**PPAN Brix domain-containing protein in Sus scrofa**

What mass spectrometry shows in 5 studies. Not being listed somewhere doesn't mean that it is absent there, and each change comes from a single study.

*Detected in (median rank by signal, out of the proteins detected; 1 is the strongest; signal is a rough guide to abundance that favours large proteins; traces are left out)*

• peripheral blood mononuclear cells	no. 1900 of 2800 (1 study)
• pancreatic ductal organoids	no. 3800 of 8300 (1 study)
• lung	no. 3300 of 6100 (1 study)
• pancreas	no. 3700 of 6500 (2 studies, 3600 to 3900)